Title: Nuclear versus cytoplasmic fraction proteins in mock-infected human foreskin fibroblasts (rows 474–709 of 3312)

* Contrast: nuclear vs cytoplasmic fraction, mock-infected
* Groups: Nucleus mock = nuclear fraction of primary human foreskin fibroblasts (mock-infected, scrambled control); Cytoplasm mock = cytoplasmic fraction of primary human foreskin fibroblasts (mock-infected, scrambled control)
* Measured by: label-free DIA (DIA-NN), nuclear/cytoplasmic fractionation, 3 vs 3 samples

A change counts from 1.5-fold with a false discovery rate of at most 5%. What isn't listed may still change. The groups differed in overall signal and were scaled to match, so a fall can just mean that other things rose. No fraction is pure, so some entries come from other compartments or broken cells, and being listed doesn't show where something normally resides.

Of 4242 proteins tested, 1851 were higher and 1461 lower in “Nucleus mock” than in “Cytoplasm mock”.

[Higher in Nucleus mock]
* CPSF1, Cleavage and polyadenylation specificity factor subunit 1 — 25x, 3/3 agree
* EFTUD2, 116 kDa U5 small nuclear ribonucleoprotein component — 25x, 3/3 agree
* MME, Neprilysin — 25x, 3/3 agree
* CD59, CD59 glycoprotein — 25x, 3/3 agree
* STAG1, Cohesin subunit SA-1 — 25x, 3/3 agree
* ZDHHC5, Palmitoyltransferase ZDHHC5 — 25x, 3/3 agree
* FLOT1, Flotillin-1 — 24x, 3/3 agree
* SF3B6, Splicing factor 3B subunit 6 — 24x, 3/3 agree
* RANBP2, E3 SUMO-protein ligase RanBP2 — 24x, 3/3 agree
* DDX18, ATP-dependent RNA helicase DDX18 — 24x, 3/3 agree
* SF3A2, Splicing factor 3A subunit 2 — 24x, 3/3 agree
* TRPM4, Transient receptor potential cation channel subfamily M member 4 — 24x, 3/3 agree
* DDX47, Probable ATP-dependent RNA helicase DDX47 — 24x, 3/3 agree
* NUP205, Nuclear pore complex protein Nup205 — 24x, 3/3 agree
* ANPEP, Aminopeptidase N — 24x, 3/3 agree
* PML, Protein PML — 23x, 3/3 agree
* PHF5A, PHD finger-like domain-containing protein 5A — 23x, 3/3 agree
* TCIRG1, V-type proton ATPase 116 kDa subunit a 3 — 23x, 3/3 agree
* EXOSC6, Exosome complex component MTR3 — 23x, 3/3 agree
* MED23, Mediator of RNA polymerase II transcription subunit 23 — 23x, 3/3 agree
* NUP160, Nuclear pore complex protein Nup160 — 23x, 3/3 agree
* GNG12, Guanine nucleotide-binding protein G(I)/G(S)/G(O) subunit gamma-12 — 23x, 3/3 agree
* CHTOP, Chromatin target of PRMT1 protein — 23x, 3/3 agree
* EIF4A3, Eukaryotic initiation factor 4A-III — 23x, 3/3 agree
* CACNA2D1, Voltage-dependent calcium channel subunit alpha-2/delta-1 — 22x, 3/3 agree
* LEMD2, LEM domain-containing protein 2 — 22x, 3/3 agree
* NOP2, 28S rRNA (cytosine(4447)-C(5))-methyltransferase — 22x, 3/3 agree
* MBD2, Methyl-CpG-binding domain protein 2 — 22x, 3/3 agree
* SF3A1, Splicing factor 3A subunit 1 — 22x, 3/3 agree
* SRSF10, Serine/arginine-rich splicing factor 10 — 22x, 3/3 agree
* MED16, Mediator of RNA polymerase II transcription subunit 16 — 22x, 3/3 agree
* GNAL/GNAS, Guanine nucleotide-binding protein G(olf) subunit alpha — 22x, 3/3 agree
* MACROH2A1, Core histone macro-H2A.1 — 22x, 3/3 agree
* EXOSC5, Exosome complex component RRP46 — 22x, 3/3 agree
* CSTF2, Cleavage stimulation factor subunit 2 — 22x, 3/3 agree
* ELAVL1, ELAV-like protein 1 — 22x, 3/3 agree
* SF3A3, Splicing factor 3A subunit 3 — 22x, 3/3 agree
* RBM8A, RNA-binding protein 8A — 22x, 3/3 agree
* LIMA1, LIM domain and actin-binding protein 1 — 22x, 3/3 agree
* PNN, Pinin — 21x, 3/3 agree
* EFR3A, Protein EFR3 homolog A — 21x, 3/3 agree
* WTAP, Pre-mRNA-splicing regulator WTAP — 21x, 3/3 agree
* SNRPB2, U2 small nuclear ribonucleoprotein B'' — 21x, 3/3 agree
* EXOSC2, Exosome complex component RRP4 — 21x, 3/3 agree
* SLX9, Ribosome biogenesis protein SLX9 homolog — 21x, 3/3 agree
* NUP107, Nuclear pore complex protein Nup107 — 21x, 3/3 agree
* PI4KA, Phosphatidylinositol 4-kinase alpha — 21x, 3/3 agree
* DDX23, Probable ATP-dependent RNA helicase DDX23 — 21x, 3/3 agree
* NUP85, Nuclear pore complex protein Nup85 — 21x, 3/3 agree
* NUP133, Nuclear pore complex protein Nup133 — 21x, 3/3 agree
* BRIX1, Ribosome biogenesis protein BRX1 homolog — 21x, 3/3 agree
* MTREX, Exosome RNA helicase MTR4 — 21x, 3/3 agree
* NUDT16L1, Tudor-interacting repair regulator protein — 20x, 3/3 agree
* PLRG1, Pleiotropic regulator 1 — 20x, 3/3 agree
* MAGOH/MAGOHB, Protein mago nashi homolog — 20x, 3/3 agree
* HDAC1, Histone deacetylase 1 — 20x, 3/3 agree
* CCAR2, Cell cycle and apoptosis regulator protein 2 — 20x, 3/3 agree
* GNAI2, Guanine nucleotide-binding protein G(i) subunit alpha-2 — 20x, 3/3 agree
* NUP98, Nuclear pore complex protein Nup98-Nup96 — 20x, 3/3 agree
* SNW1, SNW domain-containing protein 1 — 20x, 3/3 agree
* HNRNPDL, Heterogeneous nuclear ribonucleoprotein D-like — 20x, 3/3 agree
* SF3B4, Splicing factor 3B subunit 4 — 19x, 3/3 agree
* GNB2, Guanine nucleotide-binding protein G(I)/G(S)/G(T) subunit beta-2 — 19x, 3/3 agree
* RRP9, U3 small nucleolar RNA-interacting protein 2 — 19x, 3/3 agree
* PUM3, Pumilio homolog 3 — 19x, 3/3 agree
* EXOSC9, Exosome complex component RRP45 — 19x, 3/3 agree
* RBM19, Probable RNA-binding protein 19 — 19x, 3/3 agree
* USP39, Ubiquitin carboxyl-terminal hydrolase 39 — 19x, 3/3 agree
* MRTO4, mRNA turnover protein 4 homolog — 19x, 3/3 agree
* SMU1, WD40 repeat-containing protein SMU1 — 19x, 3/3 agree
* DDX50, ATP-dependent RNA helicase DDX50 — 19x, 3/3 agree
* ASH2L, Set1/Ash2 histone methyltransferase complex subunit ASH2 — 19x, 3/3 agree
* GPRC5A, Retinoic acid-induced protein 3 — 19x, 3/3 agree
* GNB4, Guanine nucleotide-binding protein subunit beta-4 — 19x, 3/3 agree
* CSTF1, Cleavage stimulation factor subunit 1 — 19x, 3/3 agree
* KRT19, Keratin, type I cytoskeletal 19 — 19x, 3/3 agree
* RBM22, Pre-mRNA-splicing factor RBM22 — 19x, 3/3 agree
* FIP1L1, Pre-mRNA 3'-end-processing factor FIP1 — 18x, 3/3 agree

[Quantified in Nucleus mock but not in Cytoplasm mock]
* ZC3H13, Zinc finger CCCH domain-containing protein 13 — 3/3 replicates
* CIZ1, Cip1-interacting zinc finger protein — 3/3 replicates
* BRPF1, Peregrin — 3/3 replicates
* PCNT, Pericentrin — 3/3 replicates
* MED19, Mediator of RNA polymerase II transcription subunit 19 — 3/3 replicates
* ZNF22, Zinc finger protein 22 — 3/3 replicates
* BRD7, Bromodomain-containing protein 7 — 3/3 replicates
* CD274, Programmed cell death 1 ligand 1 — 3/3 replicates
* CHD2, Chromodomain-helicase-DNA-binding protein 2 — 3/3 replicates
* TAF3, Transcription initiation factor TFIID subunit 3 — 3/3 replicates
* RNPC3, RNA-binding region-containing protein 3 — 3/3 replicates
* POM121, Nuclear envelope pore membrane protein POM 121 — 3/3 replicates
* TAF4, Transcription initiation factor TFIID subunit 4 — 3/3 replicates
* CLDND1, Claudin domain-containing protein 1 — 3/3 replicates
* TAF8, Transcription initiation factor TFIID subunit 8 — 3/3 replicates
* TENT4B, Terminal nucleotidyltransferase 4B — 3/3 replicates
* TAF9/TAF9B, Transcription initiation factor TFIID subunit 9 — 3/3 replicates
* KRT8, Keratin, type II cytoskeletal 8 — 3/3 replicates
* GNAZ, Guanine nucleotide-binding protein G(z) subunit alpha — 3/3 replicates
* ZBTB20, Zinc finger and BTB domain-containing protein 20 — 3/3 replicates
* ZNF687, Zinc finger protein 687 — 3/3 replicates
* UBTD1, Ubiquitin domain-containing protein 1 — 3/3 replicates
* ZEB1, Zinc finger E-box-binding homeobox 1 — 3/3 replicates
* ZNF318, Zinc finger protein 318 — 3/3 replicates
* ZCCHC9, Zinc finger CCHC domain-containing protein 9 — 3/3 replicates
* NSMCE4A, Non-structural maintenance of chromosomes element 4 homolog A — 3/3 replicates
* KCTD18, BTB/POZ domain-containing protein KCTD18 — 3/3 replicates
* TENT2, Poly(A) RNA polymerase GLD2 — 3/3 replicates
* TAF9B, Transcription initiation factor TFIID subunit 9B — 3/3 replicates
* INCENP, Inner centromere protein — 3/3 replicates
* KDM6A, Lysine-specific demethylase 6A — 3/3 replicates
* ZDHHC13, Palmitoyltransferase ZDHHC13 — 3/3 replicates
* BAP1, Ubiquitin carboxyl-terminal hydrolase BAP1 — 3/3 replicates
* SATB2, DNA-binding protein SATB2 — 3/3 replicates
* UTP23, rRNA-processing protein UTP23 homolog — 3/3 replicates
* NEFL, Neurofilament light polypeptide — 3/3 replicates
* ORC1, Origin recognition complex subunit 1 — 3/3 replicates
* KAT6A, Histone acetyltransferase KAT6A — 3/3 replicates
* BRWD1, Bromodomain and WD repeat-containing protein 1 — 3/3 replicates
* NUFIP1, FMR1-interacting protein NUFIP1 — 3/3 replicates
* MAU2, MAU2 chromatid cohesion factor homolog — 3/3 replicates
* MED31, Mediator of RNA polymerase II transcription subunit 31 — 3/3 replicates
* ZBTB11, Zinc finger and BTB domain-containing protein 11 — 3/3 replicates
* ZFC3H1, Zinc finger C3H1 domain-containing protein — 3/3 replicates
* TRPM7, Transient receptor potential cation channel subfamily M member 7 — 3/3 replicates
* PHF1, PHD finger protein 1 — 3/3 replicates
* CHIC2, Cysteine-rich hydrophobic domain-containing protein 2 — 3/3 replicates
* KAT14, Cysteine-rich protein 2-binding protein — 3/3 replicates
* RGS20, Regulator of G-protein signaling 20 — 3/3 replicates
* L3MBTL3, Lethal(3)malignant brain tumor-like protein 3 — 3/3 replicates
* NOL12, Nucleolar protein 12 — 3/3 replicates
* XPR1, Solute carrier family 53 member 1 — 3/3 replicates
* KAT5, Histone acetyltransferase KAT5 — 3/3 replicates
* PRKG2, cGMP-dependent protein kinase 2 — 3/3 replicates
* PAXIP1, PAX-interacting protein 1 — 3/3 replicates
* WDR89, WD repeat-containing protein 89 — 3/3 replicates
* TRIM24, Transcription intermediary factor 1-alpha — 3/3 replicates
* YEATS4, YEATS domain-containing protein 4 — 3/3 replicates
* BRMS1L, Breast cancer metastasis-suppressor 1-like protein — 3/3 replicates
* AURKB, Aurora kinase B — 3/3 replicates
* DPF3, Zinc finger protein DPF3 — 3/3 replicates
* MED6, Mediator of RNA polymerase II transcription subunit 6 — 3/3 replicates
* RAI1, Retinoic acid-induced protein 1 — 3/3 replicates
* PDCD7, Programmed cell death protein 7 — 3/3 replicates
* MED13, Mediator of RNA polymerase II transcription subunit 13 — 3/3 replicates
* MGA, MAX gene-associated protein — 3/3 replicates
* CENPU, Centromere protein U — 3/3 replicates
* ZZZ3, ZZ-type zinc finger-containing protein 3 — 3/3 replicates
* ZNF106, Zinc finger protein 106 — 3/3 replicates
* MED26, Mediator of RNA polymerase II transcription subunit 26 — 3/3 replicates
* ZBTB4, Zinc finger and BTB domain-containing protein 4 — 3/3 replicates
* FBXL6, F-box/LRR-repeat protein 6 — 3/3 replicates
* TAF6L, TAF6-like RNA polymerase II p300/CBP-associated factor-associated factor 65 kDa subunit 6L — 3/3 replicates
* PDE8A, High affinity cAMP-specific and IBMX-insensitive 3',5'-cyclic phosphodiesterase 8A — 3/3 replicates
* ZNF609, Zinc finger protein 609 — 3/3 replicates
* BCLAF3, BCLAF1 and THRAP3 family member 3 — 3/3 replicates
* ZBTB1, Zinc finger and BTB domain-containing protein 1 — 3/3 replicates
* ZNF532, Zinc finger protein 532 — 3/3 replicates
* RSBN1L, Lysine-specific demethylase RSBN1L — 3/3 replicates

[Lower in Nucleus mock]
* ARHGDIA, Rho GDP-dissociation inhibitor 1 — 10x, 3/3 agree
* PCYOX1, Prenylcysteine oxidase 1 — 10x, 3/3 agree
* CMPK1, UMP-CMP kinase — 10x, 3/3 agree
* NIPSNAP2, Protein NipSnap homolog 2 — 10x, 2/2 agree
* CPNE1, Copine-1 — 10x, 3/3 agree
* RRM1, Ribonucleoside-diphosphate reductase large subunit — 10x, 2/2 agree
* SET, Protein SET — 10x, 3/3 agree
* FH, Fumarate hydratase, mitochondrial — 9.9x, 3/3 agree
* LASP1, LIM and SH3 domain protein 1 — 9.9x, 3/3 agree
* SERPINB2, Plasminogen activator inhibitor 2 — 9.8x, 2/2 agree
* HSPB1, Heat shock protein beta-1 — 9.8x, 3/3 agree
* PDIA6, Protein disulfide-isomerase A6 — 9.8x, 3/3 agree
* SNX2, Sorting nexin-2 — 9.7x, 3/3 agree
* OAT, Ornithine aminotransferase, mitochondrial — 9.7x, 3/3 agree
* PFN2, Profilin-2 — 9.6x, 3/3 agree
* CRABP2, Cellular retinoic acid-binding protein 2 — 9.6x, 3/3 agree
* UCHL1, Ubiquitin carboxyl-terminal hydrolase isozyme L1 — 9.6x, 3/3 agree
* ANXA11, Annexin A11 — 9.6x, 3/3 agree
* NUDT5, ADP-sugar pyrophosphatase — 9.5x, 2/2 agree
* ETFA, Electron transfer flavoprotein subunit alpha, mitochondrial — 9.3x, 3/3 agree
* MAPRE1, Microtubule-associated protein RP/EB family member 1 — 9.3x, 2/2 agree
* EIF4H, Eukaryotic translation initiation factor 4H — 9.3x, 3/3 agree
* EEF1A2, Elongation factor 1-alpha 2 — 9.2x, 3/3 agree
* SAE1, SUMO-activating enzyme subunit 1 — 9.2x, 2/2 agree
* PLAA, Phospholipase A-2-activating protein — 9.2x, 2/2 agree
* PRDX4, Peroxiredoxin-4 — 9.2x, 3/3 agree
* FKBP10, Peptidyl-prolyl cis-trans isomerase FKBP10 — 9.2x, 3/3 agree
* DPYSL3, Dihydropyrimidinase-related protein 3 — 9.2x, 3/3 agree
* SBDS, Ribosome maturation protein SBDS — 9.1x, 3/3 agree
* TARS1, Threonine--tRNA ligase 1, cytoplasmic — 9.1x, 3/3 agree
* EPS8, Epidermal growth factor receptor kinase substrate 8 — 9.1x, 3/3 agree
* CACYBP, Calcyclin-binding protein — 9.1x, 2/2 agree
* TUBB, Tubulin beta chain — 9.1x, 3/3 agree
* CAP1, Adenylyl cyclase-associated protein 1 — 9.1x, 3/3 agree
* CALR, Calreticulin — 9.1x, 3/3 agree
* LMCD1, LIM and cysteine-rich domains protein 1 — 9.1x, 3/3 agree
* EEF1G, Elongation factor 1-gamma — 9.1x, 3/3 agree
* UGP2, UTP--glucose-1-phosphate uridylyltransferase — 9.1x, 3/3 agree
* PRDX3, Thioredoxin-dependent peroxide reductase, mitochondrial — 9.1x, 3/3 agree
* PDIA4, Protein disulfide-isomerase A4 — 9x, 3/3 agree
* GTF2F1, General transcription factor IIF subunit 1 — 9x, 2/2 agree
* AK1, Adenylate kinase isoenzyme 1 — 9x, 3/3 agree
* SARS1, Serine--tRNA ligase, cytoplasmic — 9x, 2/2 agree
* PPM1F, Protein phosphatase 1F — 8.9x, 2/2 agree
* AKR7A2, Aflatoxin B1 aldehyde reductase member 2 — 8.9x, 3/3 agree
* SEPTIN2, Septin-2 — 8.9x, 3/3 agree
* SEPTIN9, Septin-9 — 8.9x, 3/3 agree
* GLUD1, Glutamate dehydrogenase 1, mitochondrial — 8.9x, 3/3 agree
* HIBADH, 3-hydroxyisobutyrate dehydrogenase, mitochondrial — 8.8x, 3/3 agree
* PDIA3, Protein disulfide-isomerase A3 — 8.8x, 3/3 agree
* GNS, N-acetylglucosamine-6-sulfatase — 8.8x, 3/3 agree
* DHRS7, Dehydrogenase/reductase SDR family member 7 — 8.8x, 2/2 agree
* PPP1R7, Protein phosphatase 1 regulatory subunit 7 — 8.8x, 3/3 agree
* NME2, Nucleoside diphosphate kinase B — 8.8x, 3/3 agree
* PTGR1, Prostaglandin reductase 1 — 8.8x, 2/2 agree
* GRB2, Growth factor receptor-bound protein 2 — 8.8x, 2/2 agree
* LSS, Lanosterol synthase — 8.8x, 3/3 agree
* PFKL, ATP-dependent 6-phosphofructokinase, liver type — 8.7x, 3/3 agree
* ARHGAP17, Rho GTPase-activating protein 17 — 8.7x, 2/2 agree
* SEPTIN11, Septin-11 — 8.7x, 3/3 agree
* ELMO2, Engulfment and cell motility protein 2 — 8.7x, 2/2 agree
* UBE2L3, Ubiquitin-conjugating enzyme E2 L3 — 8.7x, 3/3 agree
* SNX3, Sorting nexin-3 — 8.6x, 3/3 agree
* EEF1D, Elongation factor 1-delta — 8.6x, 3/3 agree
* PAICS, Bifunctional phosphoribosylaminoimidazole carboxylase/phosphoribosylaminoimidazole succinocarboxamide synthetase — 8.6x, 3/3 agree
* FIS1, Mitochondrial fission 1 protein — 8.6x, 3/3 agree
* CLNS1A, Methylosome subunit pICln — 8.5x, 2/2 agree
* YARS1, Tyrosine--tRNA ligase, cytoplasmic — 8.5x, 3/3 agree
* PRKCA, Protein kinase C alpha type — 8.5x, 3/3 agree
* AARS1, Alanine--tRNA ligase, cytoplasmic — 8.5x, 3/3 agree
* CDK2, Cyclin-dependent kinase 2 — 8.4x, 2/2 agree
* ACADVL, Very long-chain specific acyl-CoA dehydrogenase, mitochondrial — 8.4x, 3/3 agree
* SGTA, Small glutamine-rich tetratricopeptide repeat-containing protein alpha — 8.4x, 2/2 agree
* RO60, RNA-binding protein RO60 — 8.3x, 3/3 agree
* ACAT2, Acetyl-CoA acetyltransferase, cytosolic — 8.3x, 3/3 agree
* SEC31A, Protein transport protein Sec31A — 8.3x, 3/3 agree
* VPS35, Vacuolar protein sorting-associated protein 35 — 8.2x, 3/3 agree
* GCN1, Stalled ribosome sensor GCN1 — 8.2x, 3/3 agree
* TAX1BP3, Tax1-binding protein 3 — 8.2x, 3/3 agree